## si:dkey-261m9.19 (Histone H2B), Danio rerio

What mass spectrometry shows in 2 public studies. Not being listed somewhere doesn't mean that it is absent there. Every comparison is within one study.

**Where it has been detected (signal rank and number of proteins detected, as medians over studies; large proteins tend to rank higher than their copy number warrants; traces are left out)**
* larval trunk  #1300 of 6800 (1 study)

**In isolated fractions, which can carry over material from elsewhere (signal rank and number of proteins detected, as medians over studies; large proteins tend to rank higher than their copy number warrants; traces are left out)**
* lens, cortex  #62 of 1600 (1 study)
* lens, nucleus  #77 of 1500 (1 study)